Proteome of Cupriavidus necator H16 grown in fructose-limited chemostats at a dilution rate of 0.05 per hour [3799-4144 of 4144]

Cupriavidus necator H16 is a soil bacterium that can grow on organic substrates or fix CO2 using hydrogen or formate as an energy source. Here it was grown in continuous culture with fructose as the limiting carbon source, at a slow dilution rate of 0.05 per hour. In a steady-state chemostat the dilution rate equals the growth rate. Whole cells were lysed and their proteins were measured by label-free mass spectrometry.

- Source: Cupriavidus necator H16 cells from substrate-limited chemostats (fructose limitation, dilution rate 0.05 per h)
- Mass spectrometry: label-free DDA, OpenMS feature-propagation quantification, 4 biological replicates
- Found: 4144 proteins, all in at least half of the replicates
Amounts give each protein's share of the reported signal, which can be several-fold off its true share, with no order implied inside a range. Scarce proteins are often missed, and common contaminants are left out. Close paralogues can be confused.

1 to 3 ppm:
gene	protein_id	name
acrA4	Q0KAU0	Cation/multidrug efflux system, mebrane-fusion component
alkA	Q0JY41	DNA-3-methyladenine glycosylase II
aroM	Q0K9C3	AroM family protein
copP1	Q0KA94	Putative copper uptake P-type ATPase
coxL5	Q0K6D1	Aerobic-type carbon monoxide dehydrogenase homolog, large subunit
coxP	Q0JZI3	Cytochrome bo(3) ubiquinol oxidase subunit 3
csgG	Q0K4M4	Curli production assembly protein CsgG
dadA2	Q0KDK4	D-amino acid dehydrogenase
eriC	Q0KE91	Chloride channel protein
fliH	Q0JYM2	Flagellar assembly protein FliH
fliI	Q0JYM1	Flagellum-specific ATP synthase
H16_A0030	Q0KFN9	Hypothetical transmembrane protein
H16_A0033	Q0KFN6	SDR family oxidoreductase
H16_A0826	Q0KDE8	Uncharacterized protein
H16_A0871	Q0KDA3	Acyl-CoA synthetase (AMP-forming)/AMP-acid ligase II
H16_A1010	Q0KCW9	Predicted membrane protein
H16_A1156	Q0KCH4	Recombinase
H16_A1170	Q0KCG0	LysM peptidoglycan-binding domain-containing protein
H16_A1554	Q0KBD5	Alpha/beta hydrolase
H16_A1581	Q0KBA8	EAL domain-containing protein
H16_A1645	Q0KB44	LysR family transcriptional regulator
H16_A2033	Q0KA38	UPF0125 protein H16_A2033
H16_A2067	Q0KA04	Transmembrane protein
H16_A2087	Q0K9Y5	LysR family transcriptional regulator
H16_A2183	Q0K9P1	Alkaline phosphatase
H16_A2297	Q0K9C8	HlyD family efflux transporter periplasmic adaptor subunit
H16_A2419	Q0K910	4-oxalomesaconate tautomerase
H16_A2537	Q0K8P7	Hypothetical membrane associated protein
H16_A2598	Q0K8J1	Cupin domain-containing protein
H16_A2639	Q0K8F0	Uncharacterized protein
H16_A3162	Q0K6Y4	Energy transducer TonB
H16_A3225	Q0K6S1	ABC-type transporter, ATPase and permease components
H16_A3446	Q0K657	Anti-sigma factor
H16_B0012	Q0K5A6	EPS I polysaccharide export protein, putative tyrosine-protein kinase
H16_B0342	Q0K4D2	Probable ATP-binding protein YheS
H16_B0420	Q0K456	Enoyl-CoA hydratase
H16_B0480	Q0K3Z7	Probable extra-cytoplasmic solute receptor
H16_B0518	Q0K3V9	DUF2894 domain-containing protein
H16_B0731	Q0K396	Beta-ketoacyl-ACP reductase
H16_B0797	Q0K335	Cytosine deaminase-related enzyme
H16_B0830	Q0K302	LysR family transcriptional regulator
H16_B0921	Q0K2R1	TetR/AcrR family transcriptional regulator
H16_B1055	Q0K2C8	Sigma-54-dependent Fis family transcriptional regulator
H16_B1120	Q0K263	Extracellular nuclease
H16_B1228	Q0K1V6	Uncharacterized protein
H16_B1481	Q0K155	Dibenzothiophene monooxygenase
H16_B1548	Q0K0Y9	MFS transporter
H16_B1669	Q0K0M0	3-Oxoacyl-[acyl-carrier-protein] reductase
H16_B1908	Q0JZY4	CoA transferase
H16_B2108	Q0JZD4	Two domain protein: VgrG and COG4253
H16_B2138	Q0JZA4	Efflux RND transporter periplasmic adaptor subunit
H16_B2160	Q0JZ82	Adenylate/guanylate cyclase domain-containing protein
H16_B2210	Q0JZ32	Predicted acyl-CoA transferase/carnitine dehydratase
H16_B2259	Q0JYY3	LysR family transcriptional regulator
H16_B2318	Q0JYS4	Ribonuclease
H16_B2343	Q0JYP9	DUF3182 family protein
H16_B2524	Q0JY68	DsbA family oxidoreductase
menG3	Q0K074	Putative 4-hydroxy-4-methyl-2-oxoglutarate aldolase
modA	Q0KDU6	ABC-type transporter, periplasmic component: MolT family
narX2	Q0JYQ9	Sensor protein
PHG046	Q7WXS2	Integrase
PHG108	Q7WXL6	Uncharacterized protein
PHG230	Q7WXA6	Probable alcohol dehydrogenase
PHG286	Q7WX56	Putative integrase/recombinase
PHG293	Q7WX49	Uncharacterized protein
PHG298	Q7WX44	Uncharacterized protein
phnN	Q0K3R9	Bifunctional ribose 1,5-bisphosphokinase-thymidine phosphorylase
recX	Q0KE77	Regulatory protein RecX
rfbA'	Q0KAL9	Fragment of dTDP-glucose pyrophosphorylase
rpmG	Q0K7B1	Large ribosomal subunit protein bL33
rpmI	Q0KBZ1	Large ribosomal subunit protein bL35
sB	Q0K653	Cytochrome c biogenesis protein ResB
ssuA1	Q0K9H9	Putative aliphatic sulfonates-binding protein
sunT	Q0K8A8	Cyclolysin secretion/processing ATP-binding protein CyaB
tatB	Q0K699	Sec-independent protein translocase protein TatB
tutC	Q7WWV9	PAS domain S-box protein
ureD	O30332	Urease accessory protein UreD
vapI	Q0K0W4	Addiction module antidote protein, HigA family
wrbA2	Q0K0Y3	Multimeric flavodoxin WrbA

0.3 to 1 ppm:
gene	protein_id	protein
acoR	P28614	Acetoin catabolism regulatory protein
acrC9	Q0K268	Cation/multidrug efflux system outer membrane porin
atpB	Q0K5M1	ATP synthase subunit a
benB	Q0KAA8	Benzoate 1,2-dioxygenase hydroxylase component,beta subunit
betA1	Q0JZB1	Oxygen-dependent choline dehydrogenase
betA2	Q0KF36	Choline dehydrogenase
bphD	Q0K3M7	2,6-dioxo-6-phenylhexa-3-enoate hydrolase
ccoG	Q0K9B0	Polyferredoxin
citE4	Q0JZC9	Citrate lyase beta subunit
cobS2	Q0K004	Cobalamin biosynthesis protein, putative cobalt chelatase
cueR	Q0K5J7	Cu(I)-responsive transcriptional regulator
cyoA2	Q0KB46	Ubiquinol oxidase subunit 2
cysN2	Q0K3K1	Multifunctional fusion protein
czrA	Q0K9R0	Multidrug resistance efflux pump, MFP-family
dksA2	Q0KA78	DnaK suppressor protein
dppC2	Q0K922	ABC transporter permease
H16_A0060	Q0KFK9	DUF2855 family protein
H16_A0096	Q0KFH3	Glycosyltransferase
H16_A0191	Q0KF78	Outer membrane receptor, TonB dependent
H16_A0317	Q0KEV3	ATP-dependent protease
H16_A0346	Q0KES4	DUF2970 domain-containing protein
H16_A0401	Q0KEM0	MFS transporter
H16_A0405	Q0KEL6	ABC-type transporter, periplasmic component
H16_A0518	Q0KEA3	M48 family peptidase
H16_A0627	Q0KDZ6	GPI inositol-deacylase PGAP1-like alpha/beta domain-containing protein
H16_A0703	Q0KDS0	Putative transglycosylase
H16_A0728	Q0KDP5	Response regulator containing CheY-like receiver, AAA-type ATPase, and DNA-binding domains
H16_A0867	Q0KDA7	Acetyl-CoA acetyltransferase
H16_A0869	Q0KDA5	DUF35 domain-containing protein
H16_A0936	Q0KD39	ABC transporter permease
H16_A0973	Q0KD05	Predicted flavoprotein
H16_A1097	Q0KCN3	Uncharacterized protein containing a von Willebrand factor type A (VWA) domain
H16_A1105	Q0KCM5	Predicted nucleic acid-binding protein containing PIN domain
H16_A1246	Q0KC85	DUF4440 domain-containing protein
H16_A1291	Q0KC40	Acyl-CoA dehydrogenase
H16_A1303	Q0KC28	ABC transporter ATP-binding protein
H16_A1318	Q0KC13	MFS transporter
H16_A1371	Q0KBW4	Hypothetical membrane spanning protein
H16_A1563	Q0KBC6	FadR family transcriptional regulator
H16_A1818	Q0KAP9	Phosphate regulon transcriptional regulatory protein PhoB
H16_A1858	Q0KAL0	Glycosyltransferase
H16_A1985	Q0KA85	Signal transduction histidine kinase containing PAS/PAC sensor domain
H16_A2073	Q0K9Z8	Type II toxin-antitoxin system HipA family toxin
H16_A2114	Q0K9V8	MFS transporter, LplT family
H16_A2192	Q0K9N2	TraR/DksA family transcriptional regulator
H16_A2200	Q0K9M4	Formate hydrogenlyase subunit 5
H16_A2415	Q0K914	DUF2955 domain-containing protein
H16_A2518	Q0K8R5	Diguanylate cyclase
H16_A2644	Q0K8E5	Tetratricopeptide repeat protein
H16_A2948	Q0K7J7	IclR family transcriptional regulator
H16_A2952	Q0K7J3	Nickel import system ATP-binding protein NikD
H16_A3196	Q0K6V0	Nuclear transport factor 2 family protein
H16_A3289	Q0K6K8	TetR/AcrR family transcriptional regulator
H16_A3485	Q0K618	Flavin reductase
H16_A3665	Q0K5J9	Transcriptional regulator, LysR-family
H16_B0026	Q0K592	DUF7033 domain-containing protein
H16_B0036	Q0K582	Polysaccharide biosynthesis tyrosine autokinase
H16_B0049	Q0K569	LysR family transcriptional regulator
H16_B0108	Q0K510	EAL domain-containing protein
H16_B0208	Q0K4R5	Farnesyl-diphosphate farnesyltransferase
H16_B0338	Q0K4D6	LysR family transcriptional regulator
H16_B0355	Q0K4B9	CoA transferase
H16_B0369	Q0K4A5	Probable extra-cytoplasmic solute receptor
H16_B0386	Q0K489	Acetyl-CoA synthetase (NDP-forming)
H16_B0471	Q0K406	Uncharacterized protein
H16_B0481	Q0K3Z6	LysR family transcriptional regulator
H16_B0570	Q0K3Q7	histidine kinase
H16_B0598	Q0K3M9	Conserved hypothetical membrane associated protein
H16_B0653	Q0K3H4	EthD domain-containing protein
H16_B0655	Q0K3H2	Acyl CoA:acetate/3-ketoacid CoA transferase,alpha subunit
H16_B0658	Q0K3G9	Dioxygenase related to 2-nitropropane dioxygenase
H16_B0662	Q0K3G5	Acetyl-CoA C-acetyltransferase
H16_B0664	Q0K3G3	Acyl-CoA dehydrogenase
H16_B0697	Q0K3D0	Probable extra-cytoplasmic solute receptor
H16_B0709	Q0K3B8	DNA-binding HTH domain-containing protein
H16_B0715	Q0K3B2	TetR/AcrR family transcriptional regulator
H16_B0737	Q0K390	Aldehyde dehydrogenase
H16_B0827	Q0K305	Helix-turn-helix domain-containing protein
H16_B0893	Q0K2T9	Uncharacterized protein
H16_B0914	Q0K2R8	CoA transferase
H16_B0916	Q0K2R6	IclR family transcriptional regulator
H16_B0987	Q0K2J6	Enoyl-CoA hydratase/isomerase family protein
H16_B1169	Q0K214	Transcriptional regulator
H16_B1205	Q0K1X9	DUF2191 domain-containing protein
H16_B1251	Q0K1T3	Uncharacterized protein
H16_B1326	Q0K1K8	Uncharacterized protein
H16_B1375	Q0K1G0	AraC family transcriptional regulator
H16_B1403	Q0K1D2	Conserved hypothetical membrane spanning protein
H16_B1413	Q0K1C2	Amidotransferase subunit A
H16_B1416	Q0K1B9	Nitroreductase
H16_B1435	Q0K1A1	IclR family transcriptional regulator
H16_B1567	Q0K0X0	Uncharacterized protein
H16_B1605	Q0K0T4	Hypothetical membrane associated protein
H16_B1615	Q0K0S4	VWA domain-containing protein
H16_B1633	Q0K0Q6	LIPOPROTEIN
H16_B1663	Q0K0M6	Acyl-CoA synthetase
H16_B1704	Q0K0I5	LysR family transcriptional regulator
H16_B1746	Q0K0E6	Monooxygenase
H16_B1759	Q0K0D3	Putative hydro-lyase H16_B1759
H16_B1778	Q0K0B4	Epoxide hydrolase
H16_B1805	Q0K087	Dehydrogenase
H16_B1848	Q0K044	Probable extra-cytoplasmic solute receptor
H16_B1853	Q0K039	GntR family transcriptional regulator
H16_B1965	Q0JZS7	peptidoglycan glycosyltransferase
H16_B2052	Q0JZJ0	Predicted transcriptional regulator
H16_B2066	Q0JZH6	LysR family transcriptional regulator
H16_B2230	Q0JZ12	Conserved hypothetical membrane protein
H16_B2307	Q0JYT5	Amidase
H16_B2331	Q0JYR1	2-Nitropropane dioxygenase
H16_B2346	Q0JYP6	Uncharacterized protein
H16_B2443	Q0JYE9	ABC-type transporter
hcaE	Q0K3F5	3-ketosteroid-9-alpha-hydroxylase
helZ3	Q7WXE8	Helicase
hss	Q0KFM6	Homospermidine synthase
hutF	Q0K7D2	Formimidoylglutamate deiminase
hypD2	Q7WXP3	Hydrogenase maturation factor
leuC2	Q0KBE0	3-isopropylmalate dehydratase
livG3	Q0JZN1	ABC transporter ATP-binding protein
lldD	Q0K075	Alpha-hydroxy-acid oxidizing protein
mhpF	Q0K3S6	Acetaldehyde dehydrogenase 1
mltG	Q0KBC1	Endolytic murein transglycosylase
motA	Q0K4N6	Flagellar motor component
napC	Q7WXC2	Cytochrome c-type protein
narX	Q7WX77	Sensor protein
nhaP	Q0K819	NhaP-type Na+/H+ and K+/H+ antiporters with a unique C-terminal domain
nirG	Q0JYW1	siroheme decarboxylase
nirJ	Q0JYV9	Pre-heme d1 synthase
nlpD	Q0KED2	M23 family metallopeptidase
nnrE	Q0KBI5	Bifunctional NAD(P)H-hydrate repair enzyme
nrdG	Q7WX99	Activase of anaerobic class III ribonucleotide reductase
ntrY	Q0K5H0	histidine kinase
pemK	Q7WWW1	Putative PemK-like protein
phaZ7	Q0JYJ1	PHB depolymerase family esterase
PHG058	Q7WXR0	Integrase
PHG182	Q7WXF2	Nucleotidyl transferase AbiEii/AbiGii toxin family protein
PHG296	Q7WX46	Transmembrane protein
PHG336	Q7WX06	Uncharacterized protein
PHG389	Q7WWV3	LysR family transcriptional regulator
pilE3	Q0K7U8	Prepilin-type N-terminal cleavage/methylation domain-containing protein
pilS2	Q7WWZ7	Prepilin type IV pili
pilX2	Q0K7V6	Pilus assembly protein PilX
pimA	Q0K4A4	CoA-binding protein
plcN3	Q0K2B6	phospholipase C
pntA4	Q0K0H4	NAD(P) transhydrogenase subunit alpha
pntAa1	Q0KDC4	NAD(P) transhydrogenase subunit alpha part 1
potA	Q0K415	Spermidine/putrescine import ATP-binding protein PotA
rfaG2	Q0K593	Glycosyltransferase WbuB
rpmH	Q0K5B8	Large ribosomal subunit protein bL34
rpmJ	Q0K641	Large ribosomal subunit protein bL36
rtxC2	Q0K3D4	Channel protein TolC
sbm2	Q0KAC1	Methylmalonyl-CoA mutase
soxC	Q0JZ20	Sulfite dehydrogenase

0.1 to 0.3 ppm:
gene	protein_id	description
acrB7a	Q0K5E9	Cation/multidrug efflux pump
acrC6	Q0K6E7	Cation/multidrug efflux system outer membrane porin
aliA	Q0K0J6	2,3-dihydroxybenzoate-AMP ligase
azgA	Q0JY14	MFS transporter, AzgA family
carB1	Q0K9W6	ATP-grasp domain-containing protein
citE2	Q0K4C1	Citrate lyase beta subunit
clsB	Q0KEG3	Cardiolipin synthase B
dinP	Q0K5H8	DNA polymerase IV
dusC	O68273	tRNA-dihydrouridine(16) synthase
fecA	Q0JY22	Outer membrane receptor for Fe(III)-dicitrate
flhA	Q0K4M0	Flagellar biosynthesis protein FlhA
fliK1	Q0JYM7	Flagellar hook-length control protein
glnA2	Q0K3K9	Glutamine synthetase
H16_A0025	Q0KFP4	EAL domain-containing protein
H16_A0101	Q0KFG8	Acyl-CoA dehydrogenase
H16_A0408	Q0KEL3	Hypothetical membrane associated protein
H16_A0538	Q0KE83	Murein endopeptidase K
H16_A0616	Q0KE07	Flavodoxin family protein
H16_A0629	Q0KDZ4	Hypothetical membrane associated protein
H16_A0835	Q0KDD9	DUF1302 domain-containing protein
H16_A0853	Q0KDC1	Lactamase B
H16_A1809	Q0KAQ8	Adenylate cyclase, family 3
H16_A1896	Q0KAH4	Aldolase
H16_A1945	Q0KAC5	Uncharacterized protein
H16_A2011	Q0KA60	Pyridoxamine 5'-phosphate oxidase family protein
H16_A2145	Q0K9S9	CoA transferase
H16_A2210	Q0K9L4	Multidrug drug efflux protein
H16_A2296	Q0K9C9	Efflux transporter outer membrane subunit
H16_A2399	Q0K927	MATE family efflux transporter
H16_A2417	Q0K912	Outer membrane heavy metal efflux protein
H16_A2487	Q0K8U6	ATP-binding cassette domain-containing protein
H16_A2526	Q0K8Q8	DMT family transporter
H16_A2766	Q0K826	LysR family transcriptional regulator
H16_A2865	Q0K7S9	CoA transferase
H16_A3685	Q0K5H9	DUF2272 domain-containing protein
H16_B0005	Q0K5B3	Putative integrase/recombinase, XerD family
H16_B0009	Q0K5A9	Uncharacterized protein
H16_B0037	Q0K581	GNAT family N-acetyltransferase
H16_B0099	Q0K519	LysR family transcriptional regulator
H16_B0350	Q0K4C4	IclR family transcriptional regulator
H16_B0421	Q0K455	Aldehyde dehydrogenase family protein
H16_B0497	Q0K3Y0	Cupin
H16_B0516	Q0K3W1	LysR family transcriptional regulator
H16_B0602	Q0K3M5	DUF4440 domain-containing protein
H16_B1199	Q0K1Y4	ATP:glycerol 3-phosphotransferase
H16_B1261	Q0K1S3	DNA-binding protein
H16_B1275	Q0K1Q9	FUSC family protein
H16_B1463	Q0K173	FUSC family protein
H16_B1468	Q0K168	PLP-dependent aminotransferase family protein
H16_B1586	Q0K0V1	Short-chain fatty acid transporter
H16_B1902	Q0JZZ0	OB-fold domain-containing protein
H16_B2152	Q0JZ90	AraC family transcriptional regulator
H16_B2476	Q0JYB6	Outer membrane receptor, TonB dependent
H16_B2516	Q0JY76	LysR family transcriptional regulator
hyfB	Q0K9M8	Formate hydrogenlyase subunit 3
hyuAB	Q0JYF2	Hydantoinase/oxoprolinase containing both A and B domains
lolE	Q0KCV7	ABC-type transporter involved in lysophospholipase L1 biosynthesis, permease component
menG2	Q0K4C6	Putative 4-hydroxy-4-methyl-2-oxoglutarate aldolase
nagH	Q0KB57	Salicylate hydroxylase
narH	Q7WX71	nitrate reductase (quinone)
norB	Q7WX97	Nitric oxide reductase qNor type
pccB	Q0K9T0	Propionyl-CoA carboxylase beta chain
phaZ5	Q0K2G9	Intracellular poly(3-hydroxybutyrate) depolymerase
PHG056	Q7WXR2	Putative integrase/recombinase
PHG065	Q7WXQ3	Hydrogenase
PHG163	Q7WXH1	AbiJ-NTD3 domain-containing protein
PHG317	Q7WX25	Uncharacterized protein
rtxD1	Q0JYT1	Membrane fusion protein (MFP) family protein
serA5	Q0K2Z1	D-3-Phosphoglycerate dehydrogenase
silP	Q0KA84	P-type Zn(2+) transporter
ssuB	Q0K9I2	Aliphatic sulfonates import ATP-binding protein SsuB
treA	Q0JZE6	Alpha,alpha-trehalase TreF
treS	Q0K0X9	maltose alpha-D-glucosyltransferase
xerD1	Q0KE33	Tyrosine recombinase XerD

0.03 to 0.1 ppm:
gene_name	accession	description
acrB1a	Q0KE40	Acriflavin resistance protein
acrC4	Q0KAT8	Cation/multidrug efflux system outer membrane porin
cbiB	Q0K7I2	Cobalamin biosynthesis protein CobD
dmpH	Q0K3S8	2-oxo-3-hexenedioate decarboxylase
H16_A0039	Q0KFN0	GNAT family N-acetyltransferase
H16_A0509	Q0KEB2	Branched-chain amino acid ABC transporter permease
H16_A0834	Q0KDE0	DUF1329 domain-containing protein
H16_A0862	Q0KDB2	Putative acyl-CoA dehydrogenase
H16_A1292	Q0KC39	ATP-dependent transcriptional regulator,MalT-family
H16_A1874	Q0KAJ6	Cytochrome c domain-containing protein
H16_A1911	Q0KAF9	Transcriptional regulator, AraC-family
H16_A2143	Q0K9T1	Acyl-CoA dehydrogenase
H16_A3714	Q0K5F1	MOSC domain protein
H16_B0301	Q0K4H3	Pyridoxal-phosphate dependent enzyme
H16_B0333	Q0K4E1	ABC transporter substrate-binding protein
H16_B0413	Q0K462	Transcriptional regulator, AraC-family
H16_B0418	Q0K458	Probable extra-cytoplasmic solute receptor
H16_B1486	Q0K150	Conserved hypothetical membrane associated protein
H16_B2532	Q0JY60	CoA transferase
lgt	Q0K7G0	Phosphatidylglycerol--prolipoprotein diacylglyceryl transferase
motB	Q0K4N5	Chemotaxis protein
paaA2	Q0K1H2	1,2-phenylacetyl-CoA epoxidase subunit A
PHG041	Q7WXS6	Integrase
PHG144	Q7WXJ0	Transposase
PHG329	Q7WX13	Fis family transcriptional regulator
phnK	Q0K1Q0	ABC-type phosphonate transport system, ATPase component
urtC	Q0KCQ3	ABC-type transporter, permease component: HAAT family

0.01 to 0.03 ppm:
gene	accession	protein
H16_A0830	Q0KDE4	Cytochrome c4
H16_A1811	Q0KAQ6	Uncharacterized protein
H16_A2081	Q0K9Z1	Transcriptional regulator, MarR-family
H16_A3743	Q0K5C2	Metal-dependent hydrolase
H16_B0809	Q0K323	MFS transporter
H16_B1617	Q0K0S2	3-keto-5-aminohexanoate cleavage protein
H16_B1646	Q0K0P3	Sensor protein
H16_B1659	Q0K0N0	Glycosyltransferase
pimC	Q0K4A3	Acyl-CoA dehydrogenase
uppP	Q0K7S4	Undecaprenyl-diphosphatase

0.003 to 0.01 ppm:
gene_name	protein_id	protein
dnrD	Q7WX80	Transcriptional regulator
H16_A0021	Q0KFP8	Uncharacterized protein
H16_A1644	Q0KB45	Transcriptional regulator, MocR family
H16_B0948	Q0K2N5	NAD(P)/FAD-dependent oxidoreductase